Homo sapiens CC2D1B (Coiled-coil and C2 domain-containing protein 1B) (entries 1 to 216 of 432)

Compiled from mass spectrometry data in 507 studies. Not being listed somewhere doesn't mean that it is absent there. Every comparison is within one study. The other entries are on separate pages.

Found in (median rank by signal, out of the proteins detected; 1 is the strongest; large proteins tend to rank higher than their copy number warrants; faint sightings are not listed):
- 1321N1 cells [#920 of 11000 (1 study)]
- myotubes [#680 of 4800 (1 study)]
- K029A cells [#870 of 6600 (1 study)]
- head and neck squamous cell carcinoma tumor [#1000 of 9200 (1 study)]
- foreskin fibroblasts [#1200 of 7200 (1 study)]
- renal proximal tubular epithelial cells [#1200 of 7500 (1 study)]
- renal proximal tubular epithelial cells (Homo sapiens with BK polyomavirus) [#1300 of 7500 (1 study)]
- lung [#1500 of 9800 (2 studies, 1200 to 1800)]
- osteoblasts [#1400 of 7100 (1 study)]
- fibroblasts [#1400 of 6800 (5 studies, 910 to 4400)]
- SNU-387 cells [#1400 of 6300 (2 studies, 490 to 2300)]
- gingival fibroblasts (Homo sapiens with Human alphaherpesvirus 1) [#1400 of 5200 (1 study)]
- blood serum [#730 of 1300 (1 study)]
- bone marrow mesenchymal stem cells [#1700 of 7100 (1 study)]
- MRC-5 cells (Homo sapiens with Simian adenovirus Y25 with Severe acute respiratory syndrome coronavirus 2) [#1600 of 5900 (1 study)]
- giant cell tumor of bone cells [#1800 of 7000 (1 study)]
- fibroblasts (Homo sapiens with Human betaherpesvirus 5) [#1800 of 6900 (1 study)]
- kidney tubular epithelial cells [#2000 of 9200 (1 study)]
- MRC-5 cells [#1700 of 5900 (1 study)]
- NCI-H1568 cells [#1900 of 7200 (1 study)]
- retinal pigment epithelium [#1900 of 7100 (1 study)]
- skin-derived mast cells [#1500 of 4100 (1 study)]
- hTERT RPE-1 cells [#1900 of 7100 (3 studies, 1500 to 3600)]
- SK-MEL-28 cells [#2400 of 11000 (1 study)]
- luminal progenitor cells [#1800 of 5800 (1 study)]
- LM2 cells [#2000 of 7400 (1 study)]
- colorectal adenoma [#1700 of 5200 (2 studies, 1600 to 1900)]
- AsPC-1 cells [#2000 of 6700 (1 study)]
- HUVEC-CS cells [#1800 of 5900 (1 study)]
- WM239A cells [#2000 of 7200 (1 study)]
- MDA-MB-468 cells [#2000 of 6700 (3 studies, 2000 to 2500)]
- Caco-2 cells [#2100 of 7100 (2 studies, 480 to 3700)]
- MNT-1 cells [#1900 of 5800 (2 studies, 1600 to 2100)]
- osteosarcoma cells [#2100 of 7100 (1 study)]
- UM-UC-3 cells [#1800 of 5200 (1 study)]
- embryoid bodies [#2100 of 7200 (1 study)]
- ovarian clear cell carcinoma cells [#2000 of 6100 (1 study)]
- MD55A3 cells [#2200 of 7700 (1 study)]
- prefrontal cortex [#2400 of 8500 (1 study)]
- cultured breast cell line [#2200 of 6900 (1 study)]
- LX-2 cells [#2200 of 7300 (2 studies)]
- HCCLM3 cells [#2000 of 5800 (1 study)]
- BT-549 cells [#2200 of 7000 (3 studies, 1500 to 2500)]
- HFFF-TERT fibroblasts (Homo sapiens with Human betaherpesvirus 5) [#2200 of 7000 (2 studies, 1800 to 2600)]
- A549 cells (Homo sapiens with Simian adenovirus Y25 with Severe acute respiratory syndrome coronavirus 2) [#2100 of 6400 (1 study)]
- fibroblasts (Homo sapiens with Murine respirovirus) [#2300 of 7300 (1 study)]
- SNU-C5 cells (Homo sapiens with Escherichia coli) [#2600 of 9100 (1 study)]
- pancreatic neuroendocrine neoplasm [#2200 of 7000 (1 study)]
- urothelial cells [#2300 of 7500 (1 study)]
- mesangial cells [#2200 of 6800 (1 study)]
- urothelial cells (Homo sapiens with BK polyomavirus) [#2300 of 7500 (1 study)]
- HK-2 cells (Homo sapiens with Severe acute respiratory syndrome coronavirus 2) [#1800 of 4300 (1 study)]
- Merkel cell carcinoma xenograft tumor (Homo sapiens with Mus musculus) [#2800 of 11000 (1 study)]
- valve interstitial cells [#2400 of 7600 (1 study)]
- THP-1 macrophages (Homo sapiens with Vaccinia virus) [#2400 of 7200 (1 study)]
- RC-K8 cells [#2500 of 7800 (1 study)]
- SNU-C5 cells [#2500 of 8000 (1 study)]
- TIG-3 cells [#2300 of 6700 (1 study)]
- trigeminal ganglion [#1400 of 2300 (1 study)]
- THP-1 macrophages [#2000 of 4800 (8 studies, middle half 1500 to 2300)]
- iPSC-derived midbrain progenitor cells [#2400 of 6700 (1 study)]
- HT-1080 cells [#2600 of 8200 (3 studies, 2400 to 3200)]
- white matter [#2000 of 4700 (2 studies, 1500 to 2600)]
- Calu-3 cells (Homo sapiens with Severe acute respiratory syndrome coronavirus 2) [#2600 of 7400 (3 studies, 2400 to 3700)]
- KM12SM cells [#2400 of 6700 (1 study)]
- OVCAR-8 cells [#2400 of 6300 (2 studies, 2200 to 2600)]
- GAMG cells [#2500 of 7000 (2 studies, 2000 to 3100)]
- pleura [#2200 of 5500 (1 study)]
- skin fibroblasts [#2000 of 4400 (3 studies, 980 to 3200)]
- Ewing sarcoma cells [#2600 of 7300 (1 study)]
- cancer cell lines [#2500 of 6900 (2 studies, 2300 to 2800)]
- Hs 578T cells [#2300 of 5600 (2 studies, 1700 to 2900)]
- A-498 cells [#2600 of 7400 (1 study)]
- mammary epithelial and breast cancer cell lines [#2000 of 4300 (1 study)]
- KM12C cells [#2500 of 6800 (1 study)]
- SaOS-2 cells [#2600 of 7000 (1 study)]
- NCI-H929 cells [#2900 of 8500 (1 study)]
- T-ALL cells [#2700 of 7500 (1 study)]
- aortic smooth muscle cells [#2300 of 5300 (1 study)]
- blood platelets [#1900 of 3700 (2 studies)]
- ARPE-19 cells [#2900 of 8300 (1 study)]
- melanoma [#2700 of 7400 (2 studies, 2100 to 3300)]
- fibroblasts (Homo sapiens with human cytomegalovirus) [#2600 of 6600 (1 study)]
- HFFF-TERT fibroblasts [#2600 of 6900 (2 studies, 2300 to 3000)]
- UMRC-2 cells [#1600 of 2400 (1 study)]
- SK-MEL-147 cells [#2900 of 8000 (1 study)]
- MDA-MB-231 cells [#2500 of 6200 (17 studies, middle half 1800 to 3000)]
- HFFF2 cells [#2600 of 6700 (1 study)]
- EBC-1 cells [#2700 of 7100 (1 study)]
- choroid plexus organoids [#2600 of 6300 (1 study)]
- memory T cells [#2400 of 5500 (1 study)]
- JJN-3 cells [#3000 of 8400 (1 study)]
- MOLT-4 cells [#2500 of 5600 (2 studies, 2400 to 2500)]
- SEM cells [#3000 of 8100 (1 study)]
- RPE1 cells [#2400 of 5100 (2 studies, 1800 to 2900)]
- VL-17A cells [#2600 of 6100 (1 study)]
- tumor [#2600 of 6200 (1 study)]
- HFFF-TERT fibroblasts (Homo sapiens with Vaccinia virus) [#2800 of 6900 (2 studies, 2400 to 3200)]
- KBM-7 cells [#2900 of 7500 (1 study)]
- platelets [#2100 of 3800 (2 studies, 1900 to 2200)]
- AML cells [#2700 of 6200 (2 studies, 2600 to 2800)]
- HFFF-TERT fibroblasts (Homo sapiens with human cytomegalovirus) [#2900 of 7300 (1 study)]
- RKO cells [#2900 of 7000 (5 studies, 1300 to 4200)]
- SK-BR-3 cells [#2600 of 5700 (2 studies, 2500 to 2700)]
- CD4+CCR6+ T cells [#2500 of 5000 (1 study)]
- kidney [#2100 of 3600 (2 studies, 220 to 4000)]
- LPS141 cells [#2800 of 6600 (1 study)]
- brain microvascular endothelial cells [#2800 of 6300 (2 studies, 2600 to 2900)]
- 1BR3-hTERT cells [#3000 of 7400 (1 study)]
- peripheral blood mononuclear cells [#2800 of 6300 (3 studies, 1900 to 3500)]
- A549-hACE2 cells (Homo sapiens with Severe acute respiratory syndrome coronavirus 2) [#2900 of 6700 (1 study)]
- synovial membrane [#3000 of 7000 (1 study)]
- pericytes [#2900 of 6500 (1 study)]
- colorectal cancer organoids [#2800 of 6300 (2 studies, 2500 to 3200)]
- naive T cells [#2600 of 5400 (1 study)]
- H4 cells [#2600 of 5100 (1 study)]
- THP-1 cells [#2800 of 5900 (12 studies, middle half 1800 to 3000)]
- HPAC cells [#2800 of 6100 (1 study)]
- Ishikawa cells [#3000 of 6800 (1 study)]
- A549-hACE2 cells [#3000 of 6700 (1 study)]
- SK-N-SH cells (Homo sapiens with Severe acute respiratory syndrome coronavirus 2) [#2500 of 4600 (1 study)]
- U-87 MG cells [#3100 of 7400 (3 studies, 1500 to 3200)]
- JHOC-5 cells [#3000 of 6900 (2 studies, 2800 to 3300)]
- Calu-3 cells [#3200 of 7400 (2 studies, 2500 to 3800)]
- BT-474 cells [#2700 of 5600 (3 studies, 2600 to 5100)]
- D283 Med cells [#3600 of 9600 (1 study)]
- hippocampus [#2500 of 4700 (2 studies, 2200 to 2800)]
- SNU-423 cells [#3000 of 6600 (1 study)]
- A375 cells [#2900 of 6100 (11 studies, middle half 2800 to 3100)]
- cancer-associated fibroblasts [#3000 of 6700 (2 studies, 2100 to 4000)]
- iPSC-derived cardioids [#2500 of 4600 (1 study)]
- NALM-6 cells [#3300 of 8100 (1 study)]
- breast [#2800 of 5900 (1 study)]
- entorhinal cortex [#2600 of 4800 (1 study)]
- dermal microvascular endothelial cells [#3000 of 6700 (2 studies, 2800 to 3300)]
- SCC13 cells [#2500 of 4400 (1 study)]
- breast tumor [#2600 of 4900 (3 studies, 1300 to 2700)]
- HCT116 cells [#3100 of 7000 (12 studies, middle half 2300 to 3400)]
- bronchial epithelial cells [#2800 of 5500 (1 study)]
- TEX cells [#3100 of 6800 (1 study)]
- microglia [#3200 of 7200 (1 study)]
- embryonic stem cells [#3700 of 9300 (2 studies, 3300 to 4000)]
- keratinocytes [#2500 of 4400 (2 studies, 1800 to 3200)]
- bronchial epithelial cells (Homo sapiens with Severe acute respiratory syndrome-related coronavirus) [#2800 of 5400 (1 study)]
- monocyte-derived macrophages [#2900 of 5800 (5 studies, 2200 to 4000)]
- EA.hy926 cells [#3400 of 7900 (2 studies, 2400 to 4400)]
- bronchial epithelial cells (Homo sapiens with Severe acute respiratory syndrome coronavirus 2) [#2800 of 5400 (1 study)]
- proximal tubular epithelial cells [#3100 of 6400 (1 study)]
- kidney tubulointerstitium [#3200 of 6800 (1 study)]
- T cells [#2700 of 5100 (1 study)]
- K562 cells [#3200 of 7000 (14 studies, middle half 2600 to 3700)]
- MDA-MB-231-LM2 cells [#2900 of 5600 (1 study)]
- liver spheroids [#3000 of 5900 (1 study)]
- iPSC-derived astrocytes [#3200 of 6900 (3 studies, 660 to 4500)]
- OV81.2 cells [#3300 of 7200 (1 study)]
- HT-29 cells [#3500 of 8300 (4 studies, 1000 to 5700)]
- RPTEC/TERT1 cells [#2500 of 4000 (1 study)]
- CA1 region of hippocampus [#2900 of 5300 (1 study)]
- pericytes (Homo sapiens with Human immunodeficiency virus 1 with Severe acute respiratory syndrome coronavirus 2) [#3200 of 6500 (1 study)]
- pericytes (Homo sapiens with Severe acute respiratory syndrome coronavirus 2) [#3200 of 6500 (1 study)]
- glioma stem cells [#3300 of 7000 (1 study)]
- A549-ACE2 cells [#3100 of 6000 (2 studies, 2500 to 3700)]
- BJ-5ta cells [#3200 of 6400 (1 study)]
- iPSC-derived astrocytes (Homo sapiens with JC polyomavirus) [#3500 of 7600 (1 study)]
- A549 cells (Homo sapiens with Influenza A virus) [#3700 of 8600 (3 studies, 1200 to 4300)]
- kidney cortex [#3100 of 6200 (1 study)]
- blood neutrophils [#2500 of 3900 (2 studies, 1900 to 3100)]
- Hep3B2.1-7 cells [#3300 of 6600 (1 study)]
- LS180 cells [#4200 of 11000 (1 study)]
- cerebral cortex [#3100 of 6100 (2 studies, 3000 to 3300)]
- BLM cells [#3500 of 7700 (1 study)]
- A549-ACE2 cells (Homo sapiens with Severe acute respiratory syndrome coronavirus 2) [#3100 of 6000 (2 studies, 2500 to 3700)]
- dermal fibroblasts [#3100 of 5900 (5 studies, 1100 to 3500)]
- SW1463 cells [#3700 of 8600 (1 study)]
- Panc-1 cells [#3300 of 6600 (5 studies, 1800 to 4200)]
- bone marrow mesenchymal stromal cells [#3100 of 5800 (1 study)]
- T47D cells [#3000 of 5600 (3 studies, 2400 to 3800)]
- metastatic pancreatic ductal adenocarcinoma tumor [#3400 of 7000 (1 study)]
- iPSC-derived cardiomyocytes [#3800 of 8600 (2 studies, 3300 to 4300)]
- MCF7 cells [#3500 of 7200 (13 studies, middle half 1900 to 4000)]
- HEK293T cells [#3500 of 7200 (17 studies, middle half 2500 to 4400)]
- substantia nigra [#2900 of 5000 (2 studies, 2600 to 3200)]
- NCI-H1975 cells [#3700 of 7900 (1 study)]
- A375R cells [#3100 of 5600 (1 study)]
- BT-20 cells [#3800 of 8100 (1 study)]
- HCT-15 cells [#3100 of 5400 (1 study)]
- pancreas [#3100 of 5400 (2 studies, 1800 to 4300)]
- U1 cells (Homo sapiens with Human immunodeficiency virus 1) [#3400 of 6400 (1 study)]
- HFFF2 cells (Homo sapiens with Human betaherpesvirus 5) [#3500 of 6800 (1 study)]
- HFF-1 cells [#3600 of 7200 (2 studies, 3500 to 3600)]
- 22Rv1 cells [#3400 of 6300 (4 studies, 3000 to 4500)]
- DAOY cells [#3600 of 7000 (1 study)]
- Flp-In T-REx 293 cells [#3900 of 8300 (1 study)]
- induced pluripotent stem cells [#3600 of 7200 (3 studies, 2200 to 4600)]
- bone marrow plasma cells [#3300 of 5900 (1 study)]
- adrenal gland [#3400 of 6300 (1 study)]
- Kasumi-1 cells [#2800 of 4200 (1 study)]
- DLD-1 cells [#4100 of 8900 (3 studies, 3800 to 4400)]
- A673 cells [#3300 of 5900 (2 studies, 3000 to 3700)]
- placenta barrier model [#3600 of 7000 (1 study)]
- LP-1 cells [#3900 of 8100 (1 study)]
- Caco-2 cells (Homo sapiens with Severe acute respiratory syndrome coronavirus 2) [#3100 of 5200 (3 studies, 3100 to 3700)]
- MEL202 R625G-DEG cells [#3900 of 7900 (1 study)]
- OECM-1 cells [#3600 of 6700 (1 study)]
- limbal epithelial stem cells [#2800 of 4100 (1 study)]
- skin organoid epidermis [#3700 of 7100 (1 study)]
- NT2-D1 cells [#3000 of 4800 (1 study)]
- lung tumor [#3600 of 6800 (2 studies, 2700 to 4600)]
- vertebra [#3300 of 5700 (1 study)]
- Huh7 cells (Homo sapiens with Severe acute respiratory syndrome coronavirus 2) [#3400 of 5900 (2 studies, 2100 to 4700)]
- PSN1 cells [#4200 of 8900 (1 study)]
- pancreatic islets [#3700 of 6900 (1 study)]
- pancreatic tumor [#4000 of 8200 (2 studies, 3200 to 4800)]
- EGI-1 cells [#3400 of 5800 (1 study)]
- NCI-H2030 cells [#3600 of 6500 (2 studies, 3500 to 3700)]
- colon [#3400 of 5800 (2 studies, 2600 to 4200)]